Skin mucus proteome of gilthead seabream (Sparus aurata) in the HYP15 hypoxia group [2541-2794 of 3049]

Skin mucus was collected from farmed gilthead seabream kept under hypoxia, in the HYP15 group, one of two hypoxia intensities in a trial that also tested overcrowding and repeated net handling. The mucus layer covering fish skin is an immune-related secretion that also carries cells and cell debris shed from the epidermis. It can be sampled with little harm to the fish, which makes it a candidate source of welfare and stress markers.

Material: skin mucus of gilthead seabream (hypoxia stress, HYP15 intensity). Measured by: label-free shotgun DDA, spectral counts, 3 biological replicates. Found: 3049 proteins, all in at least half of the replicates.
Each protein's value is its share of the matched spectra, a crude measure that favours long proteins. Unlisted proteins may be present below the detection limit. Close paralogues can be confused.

CCDC9 (Coiled-coil domain containing 9) [A0A671WIB6]: 36 ppm; sh2d5 (SH2 domain containing 5) [A0A671YF25]: 36 ppm; RYR2 (Ryanodine receptor 2) [A0A671YWR5]: 36 ppm; RTF2 (Replication termination factor 2) [A0A671WPI8]: 36 ppm; CRTAC-2 (Cartilage acidic protein 1a) [A1XIL8]: 36 ppm; ftr82 (FinTRIM family, member 82) [A0A671UBP6]: 36 ppm; CLEC16A (C-type lectin domain containing 16A) [A0A671XVN5]: 36 ppm; CCAR1 (Cell division cycle and apoptosis regulator protein 1) [A0A671YM82]: 36 ppm; WDFY3 (WD repeat and FYVE domain containing 3) [A0A671XQI1]: 36 ppm; COQ7 (5-demethoxyubiquinone hydroxylase, mitochondrial) [A0A2D1CH66]: 36 ppm; LOC115587989 (NADH:ubiquinone oxidoreductase subunit V3) [A0A671TPW3]: 36 ppm; CYRIB (Family with sequence similarity 49 member Bb) [A0A671YJY2]: 36 ppm; PANK4 (4'-phosphopantetheine phosphatase) [A0A671U3F7]: 36 ppm; PPIL2 (RING-type E3 ubiquitin-protein ligase PPIL2) [A0A671U9C7]: 36 ppm; DEF6 (DEF6 guanine nucleotide exchange factor a) [A0A671YMX4]: 36 ppm; UPP1 (Uridine phosphorylase) [A0A671WNN4]: 36 ppm; FKBP10 (peptidylprolyl isomerase) [A0A671XTI6]: 36 ppm; LOC115585142 (Protein phosphatase 4, regulatory subunit 2a) [A0A671U2J7]: 36 ppm; ARF5 (ADP-ribosylation factor) [A0A671UCZ6]: 36 ppm; SCYL2 (SCY1 like pseudokinase 2) [A0A671VR99]: 36 ppm; PGAM5 (Serine/threonine-protein phosphatase PGAM5, mitochondrial) [A0A671TGM7]: 36 ppm; ZC3HC1 (Zinc finger, C3HC-type containing 1) [A0A671YV78]: 36 ppm; GYS1 (Glycogen [starch] synthase) [A0A671VQQ0]: 36 ppm; MAST2 (non-specific serine/threonine protein kinase) [A0A671W6W1]: 36 ppm; rhebl1 (GTP-binding protein Rheb) [A0A671TE61]: 36 ppm; VPS52 (Vacuolar protein sorting-associated protein 52 homolog) [A0A671TJ99]: 36 ppm; FHIP2A (FHF complex subunit HOOK interacting protein 2) [A0A671WT09]: 36 ppm; COG6 (Conserved oligomeric Golgi complex subunit 6) [A0A671UFU5]: 36 ppm.
SETD3 (protein-histidine N-methyltransferase) [A0A671XGC4]: 36 ppm; atf1 (Activating transcription factor 1) [A0A671Y1I8]: 36 ppm; RASA1 (Ras GTPase-activating protein 1) [A0A671YGU1]: 36 ppm; cpped1 (Serine/threonine-protein phosphatase CPPED1) [A0A671V3D7]: 36 ppm; si:busm1-163l24.3 (RING-type E3 ubiquitin transferase) [A0A671W2G1]: 36 ppm; VPS53 (Vacuolar protein sorting-associated protein 53 homolog) [A0A671XWT5]: 36 ppm; DCAF11 (DDB1- and CUL4-associated factor 11) [A0A671VPV0]: 36 ppm; ATG4B (Cysteine protease) [A0A671VPP5]: 36 ppm; LSM14A (LSM14A mRNA processing body assembly factor a) [A0A671TGE9]: 36 ppm; MORC2 (MORC family CW-type zinc finger 2) [A0A671YGZ6]: 36 ppm; NAGA (Alpha-galactosidase) [A0A671TUY4]: 36 ppm; palm3 (Paralemmin 3) [A0A671U4L7]: 36 ppm; FXR1 (FMR1 autosomal homolog 1) [A0A671VF23]: 36 ppm; A0A671Y3M7 (Uncharacterized protein): 36 ppm; RAC3 (small monomeric GTPase) [A0A671V5S5]: 36 ppm; TBC1D5 (TBC1 domain family member 5) [A0A671XZN6]: 36 ppm; MEMO1 (Protein MEMO1) [A0A671TYP4]: 36 ppm; npm1a (Nucleophosmin 1a) [A0A671TUQ4]: 36 ppm; AP3M1 (AP-3 complex subunit mu-1) [A0A671YTX0]: 36 ppm; ATE1 (Arginyl-tRNA--protein transferase 1) [A0A671WXU5]: 36 ppm; SERPINA10 (Serpin family A member 10) [A0A671W5J0]: 36 ppm; ILK (Scaffold protein ILK) [A0A671YLS7]: 36 ppm; A0A671VM03 (KASH domain-containing protein): 36 ppm; NCSTN (Nicastrin) [A0A671W3H6]: 36 ppm; CMPK2 (UMP-CMP kinase 2, mitochondrial) [A0A671YWW9]: 36 ppm; A0A671WHH6 (NACHT domain-containing protein): 36 ppm; rabep2 (Rab GTPase-binding effector protein 2) [A0A671U437]: 36 ppm; WAPL (WAPL cohesin release factor) [A0A671Y506]: 36 ppm.
PHF21A (PHD finger protein 21A) [A0A671TL48]: 36 ppm; ddt (D-dopachrome decarboxylase) [A0A671V1Z6]: 36 ppm; PRKAR1B (Protein kinase, cAMP-dependent, regulatory, type I, beta) [A0A671Y5V5]: 36 ppm; RABL6 (RAB, member RAS onco family like 6) [A0A671V267]: 36 ppm; DIAPH2 (Diaphanous related formin 2) [A0A671XBV4]: 36 ppm; TBC1D2B (TBC1 domain family member 2B) [A0A671UHU1]: 36 ppm; LOC115589118 (Matrin-type domain-containing protein) [A0A671TNU1]: 36 ppm; akap8l (A kinase (PRKA) anchor protein 8-like) [A0A671TD72]: 36 ppm; utrn (Utrophin) [A0A671WSN0]: 36 ppm; TRIP4 (Activating signal cointegrator 1) [A0A671V6J8]: 36 ppm; FMN1 (Formin 1) [A0A671XA55]: 36 ppm; sh3bp1 (SH3-domain binding protein 1) [A0A671UQA9]: 36 ppm; EIF1AX (Eukaryotic translation initiation factor 4C) [A0A671WY67]: 36 ppm; EXOC8 (Exocyst complex component 8) [A0A671VPW5]: 36 ppm; SDF4 (45 kDa calcium-binding protein) [A0A671TYE4]: 36 ppm; PPP6R3 (Protein phosphatase 6, regulatory subunit 3) [A0A671XV44]: 36 ppm; NUBP1 (NUBP iron-sulfur cluster assembly factor 1, cytosolic) [A0A671XUI6]: 36 ppm; SOD3 (Superoxide dismutase) [A0A671WDQ2]: 35 ppm; si:dkey-219e21.4 (Si:dkey-219e21.4) [A0A671XPJ2]: 35 ppm; CWC15 (CWC15 spliceosome associated protein homolog) [A0A671VDC1]: 35 ppm; dnase2 (Deoxyribonuclease-2-alpha) [A0A671WFH6]: 35 ppm; LOC115580779 (Uncharacterized LOC115580777) [A0A671VUI5]: 35 ppm; rcn3 (Reticulocalbin 3, EF-hand calcium binding domain) [A0A671VCM1]: 35 ppm; NIBAN2 (Niban apoptosis regulator 2b) [A0A671VZA9]: 35 ppm; RPL22L1 (Large ribosomal subunit protein eL22) [A0A671X954]: 35 ppm; MAP1S (Microtubule associated protein 1S) [A0A671U0P5]: 35 ppm; RPL36AL (60S ribosomal protein L36a) [A0A671X614]: 35 ppm; METTL2B (Methyltransferase 2A, methylcytidine) [A0A671WG08]: 35 ppm.
A0A671XH63 (NACHT domain-containing protein): 35 ppm; si:ch1073-280e3.1 (C3/C5 convertase) [A0A671TJ84]: 35 ppm; txlng (Taxilin gamma) [A0A671UKP5]: 35 ppm; PAN3 (PAN2-PAN3 deadenylation complex subunit PAN3) [A0A671TY44]: 35 ppm; CCDC22 (Coiled-coil domain-containing protein 22) [A0A671VSZ0]: 35 ppm; APIP (Methylthioribulose-1-phosphate dehydratase) [A0A671Y837]: 35 ppm; KCNB2 (Potassium voltage-gated channel subfamily B member 2) [A0A671XKU2]: 35 ppm; SLC25A3 (Solute carrier family 25 member 3) [A0A671V9U7]: 35 ppm; ASMTL (Acetylserotonin O-methyltransferase-like) [A0A671Y0B6]: 35 ppm; FRMD8 (FERM domain-containing protein 8) [A0A671U5U7]: 35 ppm; CCDC134 (Coiled-coil domain containing 134) [A0A671UMU4]: 35 ppm; LOC115591176 (Guanine nucleotide-binding protein subunit alpha) [A0A671VHW3]: 35 ppm; CHURC1 (Protein Churchill) [A0A671VV64]: 35 ppm; CHUK (Inhibitor of nuclear factor kappa-B kinase subunit alpha) [A0A671YKM0]: 35 ppm; LOC115575352 (Catenin beta-1-like) [A0A671YBD4]: 35 ppm; SMARCC2 (SWI/SNF related BAF chromatin remodeling complex subunit C2) [A0A671TG97]: 35 ppm; LOC115592155 (Uncharacterized LOC115592155) [A0A671VDG3]: 35 ppm; NEU1 (Sialidase-1) [A0A671WYB5]: 35 ppm; CCDC93 (Coiled-coil domain-containing protein 93) [A0A671TNA8]: 35 ppm; EIF4E (Eukaryotic translation initiation factor 4eb) [A0A671WNF3]: 35 ppm; CTCF (Transcriptional repressor CTCF) [A0A671XMZ4]: 35 ppm; VCPIP1 (Deubiquitinating protein VCPIP1) [A0A671X7Y6]: 35 ppm; zgc:153031 (dihydrofolate reductase) [A0A671TSE5]: 35 ppm; ACSL1 (Arachidonate--CoA ligase) [A0A671WB90]: 35 ppm; RPL35A (Large ribosomal subunit protein eL33) [A0A671THL9]: 35 ppm; TRAPPC3 (Trafficking protein particle complex subunit) [A0A671XZ51]: 35 ppm; A0A671U4N2 (Apolipoprotein M): 35 ppm; cdadc1 (Cytidine and dCMP deaminase domain-containing protein 1) [A0A671VBP5]: 35 ppm.
ALDH18A1 (Delta-1-pyrroline-5-carboxylate synthase) [A0A671YE00]: 35 ppm; HEXD (beta-N-acetylhexosaminidase) [A0A671XI02]: 35 ppm; RPIA (Ribose-5-phosphate isomerase) [A0A671Y390]: 35 ppm; A0A671X392 (AIG1-type G domain-containing protein): 35 ppm; BTK (Tyrosine-protein kinase) [A0A671X8D5]: 35 ppm; CHD1L (Chromodomain-helicase-DNA-binding protein 1-like) [A0A671WCL4]: 35 ppm; RBM26 (RNA binding motif protein 26) [A0A671XUX3]: 35 ppm; MTHFD1L (Monofunctional C1-tetrahydrofolate synthase, mitochondrial) [A0A671WI27]: 35 ppm; calub (Calumenin b) [A0A671VLX6]: 35 ppm; PSMD9 (26S proteasome non-ATPase regulatory subunit 9) [A0A671VQK1]: 35 ppm; CA5B (Carbonic anhydrase) [A0A671UV44]: 35 ppm; STAU1 (Double-stranded RNA-binding protein Staufen homolog 1) [A0A671U064]: 35 ppm; LOC115581374 (Sulfotransferase) [A0A671U755]: 35 ppm; PPM1B (protein-serine/threonine phosphatase) [A0A671XY65]: 35 ppm; PRPSAP2 (Phosphoribosyl pyrophosphate synthase-associated protein 2) [A0A671XN77]: 35 ppm; RBM27 (RNA binding motif protein 27) [A0A671UY20]: 35 ppm; nt5c2b (5'-nucleotidase, cytosolic IIb) [A0A671U8F5]: 35 ppm; spats2 (Spermatogenesis-associated serine-rich protein 2-like) [A0A671U430]: 35 ppm; EXOC6B (Exocyst complex component) [A0A671VBK1]: 35 ppm; TAB1 (TGF-beta-activated kinase 1 and MAP3K7-binding protein 1) [A0A671W5R9]: 35 ppm; A0A671TRM7 (Tripartite motif-containing protein 16-like): 35 ppm; A0A671XKE8 (NACHT domain-containing protein): 35 ppm; RTN4IP1 (NAD(P)H oxidoreductase RTN4IP1, mitochondrial) [A0A671VTY9]: 35 ppm; POLR2E (DNA-directed RNA polymerases I, II, and III subunit RPABC1) [A0A671TVQ9]: 35 ppm; dip2bb (Disco-interacting protein 2 homolog B-A-like) [A0A671XUD7]: 35 ppm; KLHDC4 (Kelch domain containing 4) [A0A671UUZ0]: 35 ppm; LOC115591460 (Complement component c3a, duplicate 5) [A0A671XMM3]: 35 ppm; POLB (DNA polymerase) [A0A671YLY0]: 35 ppm.
PALLD (Palladin) [A0A671WK88]: 29 ppm; hapln1 (Hyaluronan and proteoglycan link protein 1a) [A0A671YB31]: 29 ppm; ahctf1 (AT hook containing transcription factor 1) [A0A671UV45]: 29 ppm; ATP5PD (ATP synthase subunit d, mitochondrial) [A0A671Z023]: 29 ppm; TAF9 (TAF9 RNA polymerase II, TATA box binding protein (TBP)-associated factor) [A0A671VBX0]: 29 ppm; THOC7 (THO complex 7) [A0A671UKD3]: 29 ppm; ZFR (Zinc finger RNA-binding protein) [A0A671VIJ3]: 29 ppm; khnyn (KH and NYN domain containing) [A0A671VTX3]: 29 ppm; ANXA11 (Annexin) [A0A671XPV3]: 29 ppm; si:dkey-240h12.4 (non-specific serine/threonine protein kinase) [A0A671U8L6]: 29 ppm; fbp1b (Fructose-1,6-bisphosphatase 1) [A0A671VE97]: 29 ppm; SDF2L1 (Stromal cell-derived factor 2-like 1) [A0A671VFL4]: 29 ppm; GAR1 (H/ACA ribonucleoprotein complex subunit) [A0A671YB82]: 29 ppm; ZNF687 (Zinc finger protein 687a) [A0A671X2G0]: 29 ppm; nectin4a (Ig-like domain-containing protein) [A0A671U6F7]: 29 ppm; FKBP9 (peptidylprolyl isomerase) [A0A671TH76]: 29 ppm; MIER1 (Mesoderm induction early response protein 1) [A0A671UTV2]: 29 ppm; LOC115576906 (NTR domain-containing protein) [A0A671YCB2]: 29 ppm; LOC115567153 (B30.2/SPRY domain-containing protein) [A0A671VHW8]: 29 ppm; RAB1B (RAB1A, member RAS oncogene family a) [A0A671WC69]: 29 ppm; CCDC88A (Coiled-coil domain containing 88A) [A0A671XZU5]: 29 ppm; A0A671WBN0 (LRRCT domain-containing protein): 29 ppm; PNPO (pyridoxal 5'-phosphate synthase) [A0A671WPR2]: 29 ppm; PPP2R2D (Serine/threonine-protein phosphatase 2A 55 kDa regulatory subunit B) [A0A671UZX2]: 29 ppm; STAMBP (STAM binding protein b) [A0A671U357]: 29 ppm; VPS72 (Vacuolar protein sorting-associated protein 72 homolog) [A0A671WX33]: 29 ppm; GET4 (Golgi to ER traffic protein 4 homolog) [A0A671TY15]: 29 ppm; ELMO1 (Engulfment and cell motility 1) [A0A671UG74]: 29 ppm.
LOC115581327 (Uncharacterized LOC115581327) [A0A671UD28]: 29 ppm; YPEL5 (Protein yippee-like) [A0A671UWY5]: 29 ppm; RBBP5 (Retinoblastoma-binding protein 5) [A0A671XZT9]: 29 ppm; lrfn5b (Leucine rich repeat and fibronectin type III domain containing 5b) [A0A671YS66]: 29 ppm; A0A671XFE8 (PARP catalytic domain-containing protein): 29 ppm; LOC115592672 (Uncharacterized LOC115592672) [A0A671VGG6]: 29 ppm; MCRIP1 (MAPK regulated corepressor interacting protein 1) [A0A671YM05]: 29 ppm; LOC115582826 (Serine/arginine-rich splicing factor 3-like) [A0A671XJF3]: 29 ppm; ECI2 (Enoyl-CoA delta isomerase 2) [A0A671YF58]: 29 ppm; TAOK1 (non-specific serine/threonine protein kinase) [A0A671UI65]: 29 ppm; D2HGDH (D-2-hydroxyglutarate dehydrogenase, mitochondrial) [A0A671YKE4]: 29 ppm; OTUD6B (ubiquitinyl hydrolase 1) [A0A671V0P8]: 29 ppm; LOC115580274 (small monomeric GTPase) [A0A671U4D7]: 29 ppm; NRF1 (Nuclear respiratory factor 1) [A0A671YYG3]: 29 ppm; MSTO1 (Protein misato homolog 1) [A0A671Z347]: 29 ppm; tapbp.1 (TAP binding protein (tapasin), tandem duplicate 1) [A0A671TGC6]: 29 ppm; LOC115589334 (Kallikrein-15-like) [A0A671VXU5]: 29 ppm; NAT10 (RNA cytidine acetyltransferase) [A0A671X0E5]: 29 ppm; LOC115589121 (C-type lectin domain-containing protein) [A0A671TQJ0]: 29 ppm; LOC115597376 (Si:ch211-113e8.9) [A0A671XKZ5]: 29 ppm; si:dkey-17m8.1 (C-Jun-amino-terminal kinase-interacting protein 4-like) [A0A671Y3P3]: 29 ppm; nampt2 (Nicotinamide phosphoribosyltransferase) [A0A671W3Y5]: 29 ppm; CHMP2B (Charged multivesicular body protein 2Ba) [A0A671XD41]: 29 ppm; A0A671WF22 (Ig-like domain-containing protein): 29 ppm; AS3MT (Arsenite methyltransferase) [A0A671TWS0]: 29 ppm; smarca2 (SWI/SNF related BAF chromatin remodeling complex subunit ATPase 2) [A0A671WRI6]: 29 ppm; LOC115584162 (Ankyrin 2a, neuronal) [A0A671XCM0]: 29 ppm; GSK3B (Glycogen synthase kinase-3 beta) [A0A671W852]: 29 ppm.
RFC3 (Replication factor C subunit 3) [A0A671X8M5]: 29 ppm; tigarb (fructose-2,6-bisphosphate 2-phosphatase) [A0A671W1H5]: 29 ppm; ARFGAP1 (ADP-ribosylation factor GTPase-activating protein 1) [A0A671U454]: 29 ppm; AARSD1 (Alanyl-tRNA synthetase domain containing 1) [A0A671U1Q3]: 28 ppm; ARHGAP23 (Rho GTPase activating protein 23) [A0A671W241]: 28 ppm; SDR39U1 (Short chain dehydrogenase/reductase family 39U, member 1) [A0A671WA17]: 28 ppm; A0A671Y5V6 (Uncharacterized protein): 28 ppm; AP3M2 (AP-3 complex subunit mu-2) [A0A671Y9B6]: 28 ppm; PPP6R2 (Protein phosphatase 6 regulatory subunit 2) [A0A671VPP3]: 28 ppm; CUL1 (Cullin-1) [A0A671XA06]: 28 ppm; DAB2 (DAB adaptor protein 2) [A0A671XHX1]: 28 ppm; fbxw12 (Si:ch73-142c19.1) [A0A671VUY4]: 28 ppm; LDLRAP1 (Low density lipoprotein receptor adaptor protein 1b) [A0A671WHH1]: 28 ppm; LOC115573975 (NAD(P)H oxidoreductase RTN4IP1, mitochondrial) [A0A671WCM4]: 28 ppm; T1T009 (Aquaporin-3): 28 ppm; COMMD9 (COMM domain containing 9) [A0A671TLP6]: 28 ppm; A0A671WFU8 (Uncharacterized protein): 28 ppm; map7d3 (MAP7 domain containing 3) [A0A671UYD9]: 28 ppm; LOC115590627 (Amine oxidase) [A0A671UUP3]: 28 ppm; REPS1 (RALBP1 associated Eps domain containing 1) [A0A671WAX5]: 28 ppm; DNAJC17 (DnaJ homolog subfamily C member 17) [A0A671XEH5]: 28 ppm; WDR82 (Twinfilin) [A0A671W8W7]: 28 ppm; SPECC1 (Sperm antigen with calponin homology and coiled-coil domains 1) [A0A671YGS5]: 28 ppm; ARB2A (ARB2 cotranscriptional regulator A) [A0A671Y316]: 28 ppm; BAHCC1 (BAH domain and coiled-coil containing 1) [A0A671YVN5]: 28 ppm; si:dkey-12j5.1 (Si:dkey-12j5.1) [A0A671TP69]: 28 ppm; ZBTB8OS (Protein archease) [A0A671XGJ0]: 28 ppm; PDCD10 (Programmed cell death 10a) [A0A671Y9F4]: 28 ppm.
POR (NADPH--cytochrome P450 reductase) [A0A671WTI9]: 28 ppm; LOC115570704 (Pentraxin family member) [A0A671V938]: 28 ppm; FBXO22 (F-box protein 22) [A0A671WF76]: 28 ppm; hdgfl3 (Histone-binding protein RBBP7) [A0A671UH27]: 28 ppm; MESD (LRP chaperone MESD) [A0A671TQ82]: 28 ppm; EIPR1 (EARP complex and GARP complex interacting protein 1) [A0A671VWQ8]: 28 ppm; NSMAF (Neutral sphingomyelinase activation associated factor) [A0A671UKN2]: 28 ppm; RBM12B (RNA binding motif protein 12Bb) [A0A671WN43]: 28 ppm; CHORDC1 (Cysteine and histidine-rich domain-containing protein 1) [A0A671VPM1]: 28 ppm; PITHD1 (PITH domain-containing protein 1) [A0A671YVR8]: 28 ppm; THAP12 (THAP domain containing 12b) [A0A671Y2F1]: 28 ppm; A0A671UK93 (Sushi domain-containing protein): 28 ppm; LOC115588165 (Tripartite motif containing 25) [A0A671TF13]: 28 ppm; zgc:56095 (Ferritin) [A0A671Y778]: 28 ppm; LOC115587067 (Uncharacterized protein) [A0A671U6B5]: 28 ppm; NOP14 (NOP14 nucleolar protein homolog (yeast)) [A0A671VRW1]: 28 ppm; A0A671V9X0 (AIG1-type G domain-containing protein): 28 ppm; dnttip2 (Deoxynucleotidyltransferase, terminal, interacting protein 2) [A0A671VJ26]: 28 ppm; zgc:66433 (Probable serine/threonine-protein kinase kinX) [A0A671Y4C1]: 28 ppm; CASP9 (Caspase 9, apoptosis-related cysteine peptidase) [A0A671TZI4]: 28 ppm; MIDEAS (Mitotic deacetylase associated SANT domain protein a) [A0A671W0L5]: 28 ppm; urad (2-oxo-4-hydroxy-4-carboxy-5-ureidoimidazoline decarboxylase) [A0A671TX04]: 28 ppm; A0A671W9Y8 (GABA(A) receptor-associated protein b): 28 ppm; NELFA (Negative elongation factor complex member A) [A0A671UG52]: 28 ppm; RIC8B (Synembryn) [A0A671XRK8]: 28 ppm; RNMT (mRNA cap guanine-N(7) methyltransferase) [A0A671UHD5]: 28 ppm; LOC115573200 (GTPase IMAP family member 9-like) [A0A671X9P4]: 28 ppm; LOC115570588 (B30.2/SPRY domain-containing protein) [A0A671Y6K9]: 28 ppm.
phf3 (PHD finger protein 3) [A0A671WWN7]: 28 ppm; PAPOLG (polynucleotide adenylyltransferase) [A0A671VLF1]: 28 ppm.